== DYNC1LI1, Cytoplasmic dynein 1 light intermediate chain 1 in Homo sapiens (entries 1 to 279 of 1118) ==

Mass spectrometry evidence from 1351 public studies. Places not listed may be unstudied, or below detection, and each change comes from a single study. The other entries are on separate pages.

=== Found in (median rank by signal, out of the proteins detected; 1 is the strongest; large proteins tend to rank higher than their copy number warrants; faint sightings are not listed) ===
  Expi293F cells  rank 80 of 3400 (1 study)
  K029A cells  rank 140 of 6600 (1 study)
  iPSC-derived neuronal cells  rank 210 of 7600 (1 study)
  HFFF-TERT fibroblasts (Homo sapiens with human cytomegalovirus)  rank 200 of 5800 (1 study)
  mammary epithelial and breast cancer cell lines  rank 250 of 4300 (1 study)
  MDA-MB-231-LM2 cells  rank 300 of 5600 (1 study)
  testis  rank 250 of 3900 (2 studies, 220 to 280)
  Huh7 cells (Homo sapiens with MERS coronavirus)  rank 340 of 6900 (1 study)
  induced neurons  rank 330 of 5900 (5 studies, 110 to 460)
  iPSC-derived dopaminergic neurons  rank 430 of 8800 (1 study)
  iPSC-derived neural cells  rank 420 of 8300 (1 study)
  HFFF-TERT fibroblasts  rank 390 of 6900 (2 studies, 350 to 420)
  fibroblasts (Homo sapiens with human cytomegalovirus)  rank 380 of 6600 (1 study)
  fibroblasts (Homo sapiens with Murine respirovirus)  rank 420 of 7300 (1 study)
  HFFF-TERT fibroblasts (Homo sapiens with Vaccinia virus)  rank 420 of 6900 (2 studies, 350 to 480)
  neurons  rank 380 of 5800 (1 study)
  HCCLM3 cells  rank 390 of 5800 (1 study)
  stem cell-derived cerebral organoids  rank 380 of 5600 (1 study)
  SNU-C5 cells  rank 470 of 8000 (1 study)
  HFFF-TERT fibroblasts (Homo sapiens with Human betaherpesvirus 5)  rank 440 of 7000 (2 studies, 380 to 500)
  1321N1 cells  rank 550 of 11000 (1 study)
  SNU-C5 cells (Homo sapiens with Escherichia coli)  rank 510 of 9100 (1 study)
  midbrain organoids  rank 350 of 4400 (2 studies, 260 to 450)
  cultured breast cell line  rank 450 of 6900 (1 study)
  MFM223 and MDA-MB-231 cells  rank 450 of 6900 (1 study)
  MEL202 R625G-DEG cells  rank 480 of 7900 (1 study)
  double-positive cells  rank 440 of 5800 (1 study)
  cortical organoids  rank 400 of 4800 (5 studies, 290 to 900)
  LM2 cells  rank 500 of 7400 (1 study)
  A549-hACE2 cells (Homo sapiens with Severe acute respiratory syndrome coronavirus 2)  rank 480 of 6700 (1 study)
  THP-1 macrophages (Homo sapiens with Vaccinia virus)  rank 500 of 7200 (1 study)
  SNU-387 cells  rank 470 of 6300 (2 studies, 130 to 820)
  SaOS-2 cells  rank 440 of 5400 (2 studies, 330 to 560)
  A549-hACE2 cells  rank 500 of 6700 (1 study)
  MCF7 and T47D cells  rank 520 of 7400 (1 study)
  A673 cells  rank 470 of 5900 (2 studies, 400 to 540)
  OCI-Ly1 cells  rank 560 of 7900 (1 study)
  iPSC-derived neurons  rank 520 of 6800 (6 studies, 300 to 1000)
  D283 Med cells  rank 650 of 9600 (1 study)
  Huh7 cells (Homo sapiens with SARS coronavirus)  rank 540 of 6500 (1 study)
  premotor cortex  rank 410 of 3700 (1 study)
  pluripotent stem cell-derived neurons  rank 440 of 4100 (1 study)
  interventricular septum  rank 520 of 5400 (1 study)
  telencephalic organoids  rank 540 of 5900 (1 study)
  RC-K8 cells  rank 630 of 7800 (1 study)
  iPSC-derived retinal pigment epithelium  rank 640 of 7600 (1 study)
  HLE-B3 cells  rank 500 of 4600 (1 study)
  JJN-3 cells  rank 700 of 8400 (1 study)
  NCI-H929 cells  rank 700 of 8500 (1 study)
  Hs 578T cells  rank 580 of 5600 (2 studies, 310 to 840)
  SCaBER cells  rank 560 of 5400 (1 study)
  giant cell tumor of bone cells  rank 660 of 7000 (1 study)
  mesangial cells  rank 650 of 6800 (1 study)
  SNU-423 cells  rank 650 of 6600 (1 study)
  lymphoma cell lines  rank 770 of 9100 (1 study)
  MAST109 cells  rank 750 of 8700 (1 study)
  Merkel cell carcinoma xenograft tumor (Homo sapiens with Mus musculus)  rank 840 of 11000 (1 study)
  iPSC-derived midbrain dopaminergic neurons  rank 680 of 6800 (2 studies, 650 to 710)
  TEX cells  rank 680 of 6800 (1 study)
  A549 cells (Homo sapiens with Simian adenovirus Y25 with Severe acute respiratory syndrome coronavirus 2)  rank 660 of 6400 (1 study)
  hippocampal graft (Homo sapiens with Mus musculus)  rank 750 of 7600 (1 study)
  KCNR cells  rank 800 of 8700 (1 study)
  pheochromocytoma cells  rank 520 of 3600 (1 study)
  LNCaP AI cells  rank 710 of 6700 (1 study)
  iPSC-derived cortical neurons  rank 650 of 5500 (2 studies, 360 to 940)
  Mast97 cells  rank 830 of 8700 (1 study)
  osteosarcoma cells  rank 750 of 7100 (1 study)
  NB1 cells  rank 820 of 8300 (2 studies, 780 to 870)
  oocytes  rank 400 of 1900 (1 study)
  kidney tubular epithelial cells  rank 870 of 9200 (1 study)
  WaGa cells (Homo sapiens with Merkel cell polyomavirus)  rank 590 of 4200 (1 study)
  HEL cells  rank 680 of 5500 (1 study)
  HFFF2 cells (Homo sapiens with Human betaherpesvirus 5)  rank 760 of 6800 (1 study)
  hTERT RPE-1 cells  rank 780 of 7100 (3 studies, 720 to 1400)
  OV81.2 cells  rank 780 of 7200 (1 study)
  BT-549 cells  rank 710 of 5900 (4 studies, 490 to 2200)
  MRC-5 cells (Homo sapiens with Simian adenovirus Y25 with Severe acute respiratory syndrome coronavirus 2)  rank 710 of 5900 (1 study)
  U1 cells (Homo sapiens with Human immunodeficiency virus 1)  rank 760 of 6400 (1 study)
  NALM-6 cells  rank 860 of 8100 (1 study)
  ovarian clear cell carcinoma cells  rank 740 of 6100 (1 study)
  neural stem cells  rank 870 of 8400 (2 studies, 690 to 1000)
  LPS141 cells  rank 780 of 6600 (1 study)
  MKL-1 cells (Homo sapiens with Merkel cell polyomavirus)  rank 600 of 3900 (1 study)
  BLM cells  rank 840 of 7700 (1 study)
  C-28/I2 cells  rank 590 of 3800 (1 study)
  dental pulp stem cells  rank 640 of 4400 (1 study)
  NCI-H1568 cells  rank 830 of 7200 (1 study)
  iPSC-derived myoblasts  rank 740 of 5700 (1 study)
  dermal microvascular endothelial cells  rank 810 of 6700 (2 studies, 500 to 1100)
  T-ALL cells  rank 850 of 7500 (1 study)
  osteoblasts  rank 840 of 7100 (1 study)
  iPSC-derived microglia  rank 810 of 6500 (3 studies, 620 to 1200)
  SEM cells  rank 920 of 8100 (1 study)
  Patu-T cells  rank 540 of 2800 (1 study)
  iPSC-derived cardiac cells  rank 850 of 6800 (1 study)
  peripheral blood mononuclear cells  rank 790 of 5900 (5 studies, 560 to 1700)
  SCC13 cells  rank 680 of 4400 (1 study)
  meibomian gland carcinoma cells  rank 640 of 3800 (1 study)
  lentoid bodies  rank 980 of 8700 (1 study)
  PeTa cells  rank 640 of 3700 (1 study)
  HFFF2 cells  rank 870 of 6700 (1 study)
  germinal vesicle oocytes  rank 830 of 6000 (1 study)
  placenta barrier model  rank 890 of 7000 (1 study)
  SK-MEL-2 cells  rank 870 of 6600 (1 study)
  COR-L24 cells  rank 990 of 8500 (1 study)
  cerebral organoids  rank 820 of 5700 (8 studies, middle half 670 to 960)
  MRC-5 cells  rank 740 of 4700 (2 studies, 720 to 770)
  1BR3-hTERT cells  rank 940 of 7400 (1 study)
  endothelial cells  rank 720 of 4300 (1 study)
  pleura  rank 820 of 5500 (1 study)
  tumor  rank 870 of 6200 (1 study)
  LUHMES cells  rank 760 of 4700 (2 studies, 590 to 920)
  neural progenitor cells  rank 840 of 5700 (5 studies, 560 to 1100)
  luminal progenitor cells  rank 850 of 5800 (1 study)
  iPSC-derived astrocytes (Homo sapiens with JC polyomavirus)  rank 970 of 7600 (1 study)
  organotypic epidermis  rank 910 of 6700 (1 study)
  RS4;11 cells  rank 860 of 5800 (1 study)
  colorectal cancer organoids  rank 890 of 6200 (3 studies, 880 to 1200)
  cultured cancer cells  rank 1000 of 8300 (1 study)
  spleen  rank 640 of 3200 (1 study)
  bone marrow stromal stem cells  rank 690 of 3700 (1 study)
  U937 cells  rank 830 of 5400 (6 studies, 710 to 1300)
  WM239A cells  rank 970 of 7200 (1 study)
  Huh7 cells  rank 950 of 6900 (13 studies, middle half 850 to 1100)
  SET-2 cells  rank 890 of 5900 (1 study)
  bladder cancer cell lines  rank 810 of 4900 (1 study)
  BJ-5ta cells  rank 930 of 6400 (1 study)
  MM6 cells  rank 900 of 5900 (1 study)
  2-cell embryo  rank 910 of 6100 (1 study)
  GAMG cells  rank 980 of 7000 (2 studies, 940 to 1000)
  liver sinusoidal endothelial cells  rank 970 of 6800 (1 study)
  NCI-H660 cells  rank 1100 of 9500 (1 study)
  MNT-1 cells  rank 890 of 5800 (2 studies, 820 to 960)
  HAP1 cells  rank 990 of 7000 (12 studies, middle half 810 to 1100)
  HFF-1 cells (Homo sapiens with Human betaherpesvirus 5)  rank 840 of 5100 (1 study)
  gingival fibroblasts (Homo sapiens with Human alphaherpesvirus 1)  rank 860 of 5200 (1 study)
  RPE1 cells  rank 810 of 4600 (3 studies, 770 to 1300)
  MOLT-4 cells  rank 890 of 5600 (2 studies, 880 to 900)
  Ewing sarcoma xenograft tumors (Homo sapiens with Mus musculus)  rank 900 of 5600 (1 study)
  glioblastoma tumor  rank 670 of 3100 (1 study)
  TIG-3 cells  rank 980 of 6700 (1 study)
  SK-MEL-28 cells  rank 1000 of 7000 (2 studies, 890 to 1100)
  HaCaT cells (Homo sapiens with Human alphaherpesvirus 1)  rank 920 of 5800 (1 study)
  OVCAR-8 cells  rank 940 of 6000 (3 studies, 770 to 1500)
  medulloblastoma  rank 1100 of 7700 (2 studies, 980 to 1200)
  iPSC-derived cardioids  rank 830 of 4600 (1 study)
  Kasumi-1 cells  rank 820 of 4500 (3 studies, 710 to 1200)
  low-grade serous ovarian carcinoma cell lines  rank 910 of 5500 (1 study)
  ME-1 cells  rank 940 of 5800 (1 study)
  white matter  rank 690 of 3100 (4 studies, 460 to 1700)
  HK-2 cells (Homo sapiens with Severe acute respiratory syndrome coronavirus 2)  rank 820 of 4300 (1 study)
  B cells  rank 830 of 4400 (2 studies, 760 to 890)
  NCI-H838 cells  rank 700 of 3100 (1 study)
  colon  rank 820 of 4400 (5 studies, 530 to 1800)
  HT-1080 cells  rank 890 of 5000 (5 studies, 290 to 1100)
  MDA-MB-231 cells  rank 820 of 4300 (38 studies, middle half 680 to 1300)
  right atrium  rank 910 of 5200 (2 studies, 650 to 1200)
  HUVEC-CS cells  rank 970 of 5900 (1 study)
  Flp-In 293 cells  rank 1100 of 7700 (1 study)
  prefrontal cortex  rank 890 of 5000 (2 studies, 760 to 1000)
  U2OS cells  rank 890 of 5000 (19 studies, middle half 750 to 1300)
  SH-SY5Y cells  rank 1100 of 7300 (14 studies, middle half 840 to 1300)
  Huh1 cells  rank 970 of 5900 (2 studies, 860 to 1100)
  lung endothelial cells  rank 1200 of 8500 (1 study)
  valve interstitial cells  rank 1100 of 7600 (1 study)
  NCI-H1975 cells  rank 960 of 5500 (2 studies, 910 to 1000)
  kidney endothelial cells  rank 1200 of 8500 (1 study)
  A549 cells (Homo sapiens with Influenza A virus)  rank 1100 of 7100 (4 studies, 790 to 2000)
  SK-MEL-147 cells  rank 1200 of 8000 (1 study)
  SW480 and SW620 cells  rank 790 of 3700 (1 study)
  LS180 cells  rank 1400 of 11000 (1 study)
  SW1990 cells  rank 1100 of 7000 (1 study)
  T24 cells  rank 860 of 4400 (4 studies, 530 to 1300)
  tonsil  rank 920 of 5000 (1 study)
  A549 cells (Homo sapiens with Influenza B virus)  rank 950 of 5300 (1 study)
  UM-UC-3 cells  rank 840 of 4100 (2 studies, 720 to 960)
  trophoblast stem cells  rank 940 of 5200 (2 studies, 580 to 1300)
  glioma stem cells  rank 1100 of 7000 (3 studies, 680 to 1600)
  aortic smooth muscle cells  rank 950 of 5300 (1 study)
  SK-N-SH cells (Homo sapiens with Severe acute respiratory syndrome coronavirus 2)  rank 890 of 4600 (1 study)
  lung microvascular endothelial cells  rank 890 of 4600 (1 study)
  medulloblastoma tumor  rank 1200 of 8300 (1 study)
  OECM-1 cells  rank 1100 of 6700 (1 study)
  ERα-CALUX cells  rank 900 of 4700 (1 study)
  H1299 cells  rank 1100 of 7300 (3 studies, 970 to 1100)
  NIH:OVCAR-3 cells  rank 920 of 4900 (1 study)
  brain endothelial cells  rank 1200 of 8500 (1 study)
  H460 cells  rank 1100 of 6500 (1 study)
  KG-1 cells  rank 1000 of 6000 (1 study)
  293T cells (Homo sapiens with Severe acute respiratory syndrome coronavirus 2)  rank 1200 of 7600 (1 study)
  MDA-MB-468 cells  rank 1000 of 6200 (4 studies, 530 to 1200)
  induced pluripotent stem cells  rank 1100 of 7000 (20 studies, middle half 890 to 1400)
  PC-3 cells  rank 1000 of 5800 (10 studies, middle half 920 to 1100)
  fibroblasts (Homo sapiens with Human betaherpesvirus 5)  rank 1100 of 6900 (1 study)
  iPSC-derived cardiomyocyte differentiation culture  rank 890 of 4400 (1 study)
  HBEC3-KT cells  rank 920 of 4600 (1 study)
  cortical plate  rank 680 of 2600 (1 study)
  NT2-D1 cells  rank 940 of 4800 (1 study)
  HEK293T cells  rank 950 of 4900 (49 studies, middle half 830 to 1200)
  cerebral cortex  rank 1000 of 5500 (5 studies, 750 to 1200)
  EOL-1 cells  rank 1000 of 5900 (1 study)
  OVCAR-3 cells  rank 1200 of 7300 (3 studies, 1000 to 1900)
  SGBS preadipocytes  rank 700 of 2600 (1 study)
  LP-1 cells  rank 1200 of 8100 (1 study)
  cervical squamous cell carcinoma cells  rank 1100 of 6300 (1 study)
  SW480 cells  rank 1100 of 6700 (8 studies, middle half 910 to 1300)
  microglia  rank 1200 of 7200 (1 study)
  HL-60 cells  rank 1000 of 5400 (5 studies, 740 to 1400)
  A549-ACE2 cells (Homo sapiens with Severe acute respiratory syndrome coronavirus 2)  rank 1000 of 5700 (3 studies, 910 to 1300)
  leukemic stem/progenitor cells  rank 1200 of 7800 (1 study)
  Flp-In T-REx 293 cells  rank 1300 of 8300 (1 study)
  SK-BR-3 cells  rank 1000 of 5600 (3 studies, 410 to 1200)
  JeKo-1 cells  rank 1000 of 5500 (1 study)
  HCA2 fibroblasts  rank 620 of 2000 (1 study)
  prostate tumor orthograft (Homo sapiens with Mus musculus)  rank 760 of 3000 (1 study)
  SUIT-2.028 cells  rank 580 of 1700 (1 study)
  AC16 cells (Homo sapiens with Severe acute respiratory syndrome coronavirus 2)  rank 920 of 4400 (1 study)
  PSN1 cells  rank 1300 of 8900 (1 study)
  Hep3B2.1-7 cells  rank 1100 of 6600 (1 study)
  K562 cells  rank 1100 of 5900 (23 studies, middle half 960 to 1300)
  T-REx-293 cells  rank 1200 of 7100 (2 studies, 720 to 1700)
  UT-7 cells  rank 1100 of 5900 (1 study)
  HFF-1 cells  rank 970 of 4700 (4 studies, 930 to 1300)
  HEK293T cells (Homo sapiens with Human immunodeficiency virus 1)  rank 400 of 800 (1 study)
  brainstem  rank 900 of 4000 (1 study)
  HPNE cells  rank 1000 of 4900 (1 study)
  HEL92.1.7 cells  rank 1100 of 5800 (1 study)
  mature monocyte-derived dendritic cells  rank 880 of 3800 (1 study)
  HUVEC  rank 1100 of 6000 (7 studies, 490 to 2000)
  HEK293 cells  rank 1100 of 5400 (53 studies, middle half 910 to 1300)
  iPS cells  rank 890 of 3800 (4 studies, 840 to 1300)
  liver endothelial cells  rank 1300 of 8400 (1 study)
  SK-N-BE(2) cells  rank 1200 of 6600 (2 studies, 920 to 1400)
  bone marrow mesenchymal stem cells  rank 910 of 4000 (3 studies, 650 to 1400)
  RD cells  rank 1300 of 7700 (2 studies, 980 to 1600)
  coronary artery endothelial cells  rank 900 of 3900 (4 studies, 640 to 1400)
  LOUCY cells  rank 870 of 3600 (1 study)
  hippocampus  rank 930 of 4100 (4 studies, 680 to 1700)
  left ventricle  rank 1000 of 5000 (5 studies, 950 to 1600)
  triple-negative breast cancer cells  rank 690 of 2300 (1 study)
  HCT-15 cells  rank 1100 of 5900 (2 studies, 1000 to 1200)
  cardiac endothelial cells  rank 1300 of 8400 (1 study)
  OPM-2 cells  rank 1300 of 8100 (1 study)
  Huh7 cells (Homo sapiens with Severe acute respiratory syndrome coronavirus 2)  rank 1100 of 5900 (2 studies, 1100 to 1200)
  A549-ACE2 cells (Homo sapiens with Severe acute respiratory syndrome-related coronavirus)  rank 1100 of 5700 (1 study)
  Ramos cells  rank 990 of 4500 (5 studies, 640 to 1200)
  left atrium  rank 1100 of 5300 (1 study)
  endothelial colony forming cells  rank 1300 of 8300 (1 study)
  A1847 cells  rank 980 of 4400 (1 study)
  melanoma  rank 1300 of 7300 (3 studies, 1100 to 2100)
  VCaP cells  rank 1200 of 6300 (2 studies, 1100 to 1300)
  mesenchymal stem cells  rank 1000 of 4800 (4 studies, 540 to 1100)
  LS1034 cells  rank 1300 of 7900 (1 study)
  glioblastoma stem cells  rank 870 of 3400 (1 study)
  Tig120 fibroblasts  rank 870 of 3500 (1 study)
  synovial membrane  rank 1200 of 7000 (1 study)
  SiHa cells (Homo sapiens with Human papillomavirus type 16)  rank 930 of 3900 (1 study)
  cardiac organoids  rank 1100 of 5200 (2 studies, 1000 to 1100)
  internal thoracic artery endothelial cells  rank 820 of 3000 (1 study)
  PEER cells  rank 870 of 3400 (1 study)
  H4 neuroglioma cells  rank 880 of 3500 (1 study)
  KM12L4a cells  rank 1100 of 5600 (1 study)
  pancreatic duct-like organoids  rank 1100 of 5200 (2 studies, 1000 to 1100)
  naive pluripotent stem cells  rank 980 of 4300 (1 study)
  blood outgrowth endothelial cells  rank 1400 of 8300 (1 study)
  CD34+ hematopoietic stem/progenitor cells  rank 1300 of 7000 (1 study)
  cholangiocytes  rank 1300 of 7500 (1 study)
  sensorimotor cortex  rank 850 of 3200 (1 study)
  neural stem cell spheroids  rank 770 of 2600 (1 study)
  hCMEC/D3 cells  rank 1100 of 5500 (2 studies)
  SIG-M5 cells  rank 1200 of 5800 (1 study)
  293T cells  rank 1100 of 5400 (2 studies, 1000 to 1200)
  dermal lymphatic endothelial cells  rank 1000 of 4600 (1 study)
  A549 cells  rank 1200 of 6200 (30 studies, middle half 940 to 1300)
  middle temporal gyrus  rank 860 of 3200 (1 study)
  A549-ACE2 cells  rank 1100 of 5700 (3 studies, 910 to 1500)
  SD-1 cells  rank 1100 of 5700 (1 study)
  mobilized peripheral blood CD34+ cells  rank 1400 of 8300 (1 study)
  AC16 cells  rank 1200 of 6500 (2 studies)